Daphnia magna APZ42_024553 ((S)-3-amino-2-methylpropionate transaminase)

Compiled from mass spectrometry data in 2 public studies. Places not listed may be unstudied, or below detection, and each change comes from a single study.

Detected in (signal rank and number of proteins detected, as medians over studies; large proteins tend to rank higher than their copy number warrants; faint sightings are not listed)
* gut  no. 330 of 5000 (1 study)
* whole body  no. 500 of 4400 (1 study)
* whole organism  no. 1400 of 2300 (1 study)

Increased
* whole Daphnia magna; polystyrene microplastics vs control: 11× (n=5)